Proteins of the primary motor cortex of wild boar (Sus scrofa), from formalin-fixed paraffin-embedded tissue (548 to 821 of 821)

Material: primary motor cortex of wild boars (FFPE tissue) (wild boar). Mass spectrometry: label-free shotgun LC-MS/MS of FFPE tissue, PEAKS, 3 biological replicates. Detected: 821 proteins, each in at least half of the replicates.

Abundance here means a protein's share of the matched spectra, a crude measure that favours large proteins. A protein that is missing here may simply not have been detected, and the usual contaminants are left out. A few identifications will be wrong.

Glutathione S-transferase LANCL1 (LANCL1): 0.033%; Heterochromatin protein 1 binding protein 3 (HP1BP3): 0.033%; Fatty acid binding protein 7 (FABP7): 0.033%; Coronin (CORO1B): 0.033%; Ubiquitin associated protein 2 like (UBAP2L): 0.033%; Large ribosomal subunit protein uL10 (RPLP0): 0.033%; Septin (SEPTIN8): 0.032%; protein-tyrosine-phosphatase (PTPRD): 0.032%; Leucine rich repeat LGI family member 3 (LGI3): 0.032%; SH3 and multiple ankyrin repeat domains 2 (SHANK2): 0.032%; Small ribosomal subunit protein uS11 (RPS14): 0.032%; C-terminal binding protein 1 (CTBP1): 0.032%; Heteroous nuclear ribonucleoprotein A1 (HNRNPA1): 0.032%; TNF receptor associated protein 1 (TRAP1): 0.032%; IF rod domain-containing protein (LOC100155249): 0.031%; Microtubule-associated protein 1 light chain 3 beta (MAP1LC3B): 0.031%; Calcium voltage-gated channel auxiliary subunit alpha2delta 3 (CACNA2D3): 0.031%; Chaperonin containing TCP1 subunit 6B (CCT6B): 0.031%; 40S ribosomal protein S7 (RPS7): 0.031%; CYFIP related Rac1 interactor B (CYRIB): 0.031%; Parvalbumin (PVALB): 0.031%; Arylsulfatase B (ARSB): 0.031%; Heat shock protein family A (Hsp70) member 12A (HSPA12A): 0.031%; Glyoxylate and hydroxypyruvate reductase (GRHPR): 0.031%; Neurocalcin delta (NCALD): 0.03%; Endoplasmic reticulum protein 44 (ERP44): 0.03%; RAB12, member RAS onco family (RAB12): 0.03%.
ATP synthase subunit d, mitochondrial (ATP5PD): 0.03%; Sodium/calcium exchanger 1 (SLC8A1): 0.03%; 26S proteasome non-ATPase regulatory subunit 6 (PSMD6): 0.03%; Limbic system associated membrane protein (LSAMP): 0.03%; G protein subunit alpha z (GNAZ): 0.029%; IST1 homolog (IST1): 0.029%; V-type proton ATPase subunit H (ATP6V1H): 0.029%; Sortilin 1 (SORT1): 0.029%; Cytosol aminopeptidase (LAP3): 0.029%; Protocadherin 1 (PCDH1): 0.029%; NSFL1 cofactor p47 (NSFL1C): 0.028%; KIAA1549 like (KIAA1549L): 0.028%; Vesicle-associated membrane protein-associated protein B (VAPB): 0.028%; Small ribosomal subunit protein eS10 (F1RZ28): 0.028%; Cytochrome c (CYCS): 0.027%; COP9 signalosome complex subunit 4 (COPS4): 0.027%; Mammalian ependymin-related protein 1 (EPDR1): 0.027%; Chromosome 2 C11orf68 homolog (C2H11orf68): 0.027%; ADP/ATP translocase (SLC25A5): 0.027%; Astrotactin 1 (ASTN1): 0.027%; Ig-like domain-containing protein (A0A8W4F8U6): 0.027%; Major prion protein (PRNP): 0.027%; Microtubule associated protein 1S (MAP1S): 0.027%; Coiled-coil domain-containing protein 22 (CCDC22): 0.027%; Hyaluronan and proteoglycan link protein 4 (HAPLN4): 0.027%; Ras homolog family member C (RHOC): 0.027%; Large ribosomal subunit protein eL22 (RPL22): 0.026%.
DISC1 scaffold protein (DISC1): 0.026%; VGF nerve growth factor inducible (VGF): 0.026%; Dimethylarginine dimethylaminohydrolase 2 (DDAH2): 0.026%; Ras-related C3 botulinum toxin substrate 1 (RAC1): 0.025%; NADH dehydrogenase [ubiquinone] 1 alpha subcomplex subunit 2 (NDUFA2): 0.025%; Geranylgeranyl transferase type-2 subunit alpha (RABGGTA): 0.025%; D-aminoacyl-tRNA deacylase (DTD1): 0.025%; Transporter (SLC6A11): 0.025%; Ig-like domain-containing protein (LOC100736623): 0.025%; Transaldolase (TALDO1): 0.025%; Histone H2A/H2B/H3 domain-containing protein (H2BC4): 0.025%; Neogenin 1 (NEO1): 0.025%; Dehydrogenase/reductase 7B (DHRS7B): 0.024%; Bifunctional epoxide hydrolase 2 (EPHX2): 0.024%; calcium/calmodulin-dependent protein kinase (CAMK2B): 0.024%; Vacuolar protein sorting-associated protein 51 homolog (VPS51): 0.024%; Small ribosomal subunit protein uS5 (RPS2): 0.024%; Ethylmalonyl-CoA decarboxylase 1 (ECHDC1): 0.024%; Cytochrome b-c1 complex subunit 6 (UQCRH): 0.023%; Proteasome subunit alpha type (PSMA5): 0.023%; Calcium dependent secretion activator 2 (CADPS2): 0.023%; Peroxiredoxin-like 2A (PRXL2A): 0.023%; Dimethylarginine dimethylaminohydrolase 1 (DDAH1): 0.023%; dynamin GTPase (DNM3): 0.023%; Protein shisa-4 (SHISA4): 0.022%; EF-hand domain-containing protein (A0A8D0STA6): 0.022%; Nucleoside diphosphate kinase B (NME2): 0.022%.
Microtubule-associated protein (MAP4): 0.022%; phenylalanine--tRNA ligase (FARSA): 0.022%; Potassium voltage-gated channel subfamily A member 3 (KCNA3): 0.022%; Adaptor related protein complex 2 subunit alpha 2 (AP2A2): 0.022%; Heat shock protein family B (small) member 6 (HSPB6): 0.022%; Glycerol-3-phosphate phosphatase (PGP): 0.022%; Potassium voltage-gated channel subfamily A member 2 (KCNA2): 0.022%; Kinesin family member 1A (KIF1A): 0.022%; Histone H2A (H2AC25): 0.022%; Gephyrin (GPHN): 0.022%; Collagen alpha-1(I) chain preproprotein (COL1A1): 0.022%; Histone H2A (H2AC12): 0.021%; Isocitrate dehydrogenase (IDH3G): 0.021%; Annexin A4 (ANXA4): 0.021%; ATP-dependent (S)-NAD(P)H-hydrate dehydratase (NAXD): 0.021%; Cytochrome c1 (CYC1): 0.021%; calcium/calmodulin-dependent protein kinase (CAMK2G): 0.021%; Acylphosphatase-1 (ACYP1): 0.021%; Neurogranin (NRGN): 0.02%; Aldo-keto reductase family 1 member B1 (AKR1B1): 0.02%; Cadherin 13 (CDH13): 0.02%; Regulator of G protein signaling 6 (RGS6): 0.02%; Thymosin beta-4 (TMSB4): 0.02%; Prelamin-A/C (LMNA): 0.02%; Heat shock protein family A (Hsp70) member 6 (HSPA6): 0.02%; MARCKS like 1 (MARCKSL1): 0.02%; Glucose-6-phosphate 1-dehydrogenase (G6PD): 0.02%.
26S proteasome non-ATPase regulatory subunit 1 (PSMD1): 0.02%; Dehydrogenase/reductase SDR family member 6 (BDH2): 0.02%; Casein kinase II subunit alpha (CSNK2A1): 0.02%; Coiled-coil domain containing 136 (CCDC136): 0.02%; T-complex protein 1 subunit zeta (CCT6A): 0.02%; Heat shock protein family A (Hsp70) member 12B (HSPA12B): 0.02%; Phytanoyl-CoA hydroxylase-interacting protein (PHYHIP): 0.019%; Large ribosomal subunit protein uL14 (RPL23): 0.019%; DNA damage-binding protein 1 (DDB1): 0.019%; Inositol monophosphatase 1 (IMPA1): 0.019%; Secretogranin-2 (SCG2): 0.019%; Poly(rC) binding protein 2 (PCBP2): 0.019%; GDP-mannose 4,6-dehydratase (GMDS): 0.019%; Methionine adenosyltransferase 2 subunit beta (MAT2B): 0.019%; Metallo-beta-lactamase domain containing 2 (MBLAC2): 0.018%; Calpain-1 catalytic subunit (CAPN1): 0.018%; Epsin 1 (EPN1): 0.018%; Lamin B2 (LMNB2): 0.018%; Small ribosomal subunit protein eS17 (RPS17): 0.018%; Adenylyl cyclase-associated protein (CAP2): 0.018%; GABA type A receptor associated protein like 2 (GABARAPL2): 0.018%; RAS related 2 (RRAS2): 0.018%; Catechol O-methyltransferase (COMT): 0.018%; Large ribosomal subunit protein uL30 (RPL7): 0.018%; Sorting nexin-3 (SNX3): 0.018%; Synaptotagmin 7 (SYT7): 0.018%; Interferon-induced GTP-binding protein Mx1 (MX1): 0.018%.
LanC like 2 (LANCL2): 0.017%; galactokinase (GALK1): 0.017%; Ubiquitin conjugating enzyme E2 O (UBE2O): 0.017%; ADAM metallopeptidase domain 23 (ADAM23): 0.017%; Translation initiation factor 5A C-terminal domain-containing protein (EIF5A): 0.016%; Protein tweety homolog (TTYH1): 0.016%; Glia maturation factor (GMFB): 0.016%; Sulfide quinone oxidoreductase (SQOR): 0.016%; Microtubule-associated protein 1 light chain 3 alpha (MAP1LC3A): 0.016%; Ig-like domain-containing protein (LOC102161654): 0.016%; MAP kinase-activating death domain protein (MADD): 0.016%; Phosphoserine aminotransferase (PSAT1): 0.016%; Phytanoyl-CoA 2-hydroxylase interacting protein like (PHYHIPL): 0.016%; Plexin A1 (PLXNA1): 0.016%; AFG3 like matrix AAA peptidase subunit 2 (AFG3L2): 0.016%; Long-chain-fatty-acid--CoA ligase ACSBG1 (ACSBG1): 0.016%; Adenylyl cyclase-associated protein (CAP1): 0.016%; Guanine nucleotide-binding protein subunit beta-5 (GNB5): 0.015%; Transmembrane emp24 domain-containing protein 10 (TMED10): 0.015%; Active breakpoint cluster region-related protein (ABR): 0.015%; RNA binding motif protein X-linked (RBMX): 0.015%; ATP-dependent RNA helicase (EIF4A1): 0.015%; Septin (SEPTIN14): 0.015%; SH3 domain-binding glutamic acid-rich-like protein (SH3BGRL): 0.015%; F-actin-capping protein subunit beta (CAPZB): 0.015%; Proline rich transmembrane protein 2 (PRRT2): 0.015%; Isocitrate dehydrogenase (IDH1): 0.015%.
protein-tyrosine-phosphatase (PTPRS): 0.014%; Prenylcysteine oxidase 1 (PCYOX1): 0.014%; S-phase kinase-associated protein 1 (SKP1): 0.014%; Membrane-associated progesterone receptor component 1 (PGRMC1): 0.014%; Ras-related protein Rab-4 (RAB4A): 0.014%; Adhesion G protein-coupled receptor L1 (ADGRL1): 0.014%; Potassium channel tetramerization domain containing 12 (KCTD12): 0.014%; Serine/threonine-protein kinase OSR1 (OXSR1): 0.014%; BAR/IMD domain-containing adapter protein 2 (BAIAP2): 0.014%; Adenylosuccinate synthetase isozyme 1 (ADSS1): 0.014%; Catenin beta-1 (CTNNB1): 0.014%; Roundabout guidance receptor 2 (ROBO2): 0.014%; Leukotriene A(4) hydrolase (LTA4H): 0.014%; Phosphatidylinositol 5-phosphate 4-kinase type-2 beta (PIP4K2B): 0.014%; Elongation factor Tu (TUFM): 0.014%; Phosphodiesterase (PDE1A): 0.013%; Cell adhesion molecule 3 (CADM3): 0.013%; Plastin-3 (PLS3): 0.013%; Large ribosomal subunit protein eL33 (LOC100519675): 0.013%; Dynein light chain roadblock (DYNLRB1): 0.012%; VPS26, retromer complex component B (VPS26B): 0.012%; RHOB (RHOB): 0.012%; Interleukin enhancer-binding factor 2 (ILF2): 0.012%; Enoyl-CoA hydratase, mitochondrial (ECHS1): 0.012%; Glutamate metabotropic receptor 2 (GRM2): 0.012%; Glutamyl aminopeptidase (ENPEP): 0.012%; Kinesin family member 5A (KIF5A): 0.012%.
Glutamate receptor (GRIA3): 0.012%; AU RNA binding methylglutaconyl-CoA hydratase (AUH): 0.012%; Isocitrate dehydrogenase [NAD] subunit alpha, mitochondrial (IDH3A): 0.012%; Multifunctional fusion protein (ALDH4A1): 0.012%; Coronin (CORO2B): 0.012%; Polyadenylate-binding protein (PABPC1): 0.012%; Microtubule actin crosslinking factor 1 (MACF1): 0.011%; Cytoplasmic FMR1-interacting protein (CYFIP2): 0.011%; WD repeat domain 7 (WDR7): 0.011%; MIA SH3 domain ER export factor 3 (MIA3): 0.011%; Ig-like domain-containing protein (A0A8W4F6P2): 0.011%; Phosphoglycerate mutase (PGAM2): 0.011%; Phosphoglucomutase 2 like 1 (PGM2L1): 0.01%; Importin subunit alpha (KPNA3): 0.01%; SH3 domain-binding glutamic acid-rich-like protein (SH3BGRL2): 0.01%; Phosphodiesterase (PDE1C): 0.01%; Phospholipase B-like (PLBD2): 0.01%; diphosphoinositol-polyphosphate diphosphatase (NUDT3): 0.01%; Vesicle associated membrane protein 3 (VAMP3): 0.01%; Protein phosphatase methylesterase 1 (PPME1): 0.01%; Pyrroline-5-carboxylate reductase (PYCR3): 0.01%; C2CD2 like (C2CD2L): 0.01%; Calreticulin (CALR): 0.01%; Target of Myb protein 1 isoform 1 (TOM1): 0.01%; Glutathione S-transferase P (GSTP1): 0.01%; Large ribosomal subunit protein uL13 (RPL13A): 0.0099%; Aspartate--tRNA ligase, cytoplasmic (DARS1): 0.0099%.
Purine rich element binding protein A (PURA): 0.0099%; Retinaldehyde binding protein 1 (RLBP1): 0.0099%; Dematin actin binding protein (DMTN): 0.0099%; Dihydropyrimidinase like 5 (DPYSL5): 0.0098%; S-adenosylmethionine synthase (MAT2A): 0.0098%; small monomeric GTPase (RAB5C): 0.0098%; Phosphatidylinositol 5-phosphate 4-kinase type-2 alpha (PIP4K2A): 0.0098%; glutaminase (GLS): 0.0096%; Dystonin (DST): 0.0096%; Immunoglobin superfamily member 21 (IGSF21): 0.0086%; Large ribosomal subunit protein uL1 (RPL10A): 0.0086%; Vesicle-associated membrane protein-associated protein A (VAPA): 0.0086%; Nidogen 1 (NID1): 0.0085%; Cytoplasmic dynein 1 intermediate chain 1 isoform X1 (DYNC1I1): 0.0085%; Galectin-1 (LGALS1): 0.0085%; Copine-5 (CPNE5): 0.0085%; Nitric oxide synthase (NOS1): 0.0083%; Synaptogyrin (SYNGR1): 0.0083%; Netrin G2 (NTNG2): 0.0083%; APC regulator of WNT signaling pathway 2 (APC2): 0.0083%; Protein-glutamine gamma-glutamyltransferase 2 (TGM2): 0.0083%; Small ribosomal subunit protein uS8 (F1SB47): 0.0082%; Tripartite motif-containing protein 2 (TRIM2): 0.0082%; Prolyl endopeptidase (PREP): 0.0082%; Galactose mutarotase (GALM): 0.008%; EH domain containing 3 (EHD3): 0.008%; Lysosomal associated membrane protein 1 (LAMP1): 0.0079%.
Ras-related protein Rab-5A (RAB5A): 0.0079%; Mitogen-activated protein kinase (MAPK3): 0.0079%; Synaptotagmin (SYT2): 0.0079%; Kinesin-like protein (KIF2A): 0.0079%; Tropomyosin alpha-4 chain (TPM4): 0.0077%; 26S proteasome non-ATPase regulatory subunit 12 (PSMD12): 0.0077%; Large ribosomal subunit protein eL18 (RPL18): 0.0077%; Importin subunit beta-1 (KPNB1): 0.0077%; Obscurin, cytoskeletal calmodulin and titin-interacting RhoGEF (OBSCN): 0.0064%; Protocadherin 7 (PCDH7): 0.0064%; Ubiquitin conjugating enzyme E2 V1 (UBE2V1): 0.0064%; Phosphoacetylglucosamine mutase (PGM3): 0.0064%; Synaptic vesicle glycoprotein 2B (SV2B): 0.0063%; NADH dehydrogenase [ubiquinone] 1 alpha subcomplex subunit 2 (LOC106507363): 0.0063%; MICOS complex subunit MIC60 (IMMT): 0.0063%; HECT-type E3 ubiquitin transferase (HUWE1): 0.0063%; Aldehyde dehydrogenase, mitochondrial (ALDH2): 0.0063%; Cytosolic non-specific dipeptidase (CNDP2): 0.0061%; Septin (SEPTIN7): 0.006%; ADP-ribosylation factor 6 (ARF6): 0.006%; UBX domain protein 6 (UBXN6): 0.006%; Ig-like domain-containing protein (A0A286ZJL9): 0.006%; Cyclin-dependent kinase 12 (CDK12): 0.006%; BCL6 corepressor like 1 (BCORL1): 0.0058%; Tryptophan--tRNA ligase, cytoplasmic (WARS1): 0.0058%; Calsyntenin 1 (CLSTN1): 0.0058%; SPARC like 1 (SPARCL1): 0.0058%.
Activator of HSP90 ATPase activity 1 (AHSA1): 0.0058%; Ribose-phosphate pyrophosphokinase 1 (PRPS1): 0.0058%; Glutamate carboxypeptidase 2 (FOLH1): 0.0058%; Histidine--tRNA ligase, cytoplasmic (HARS1): 0.0058%.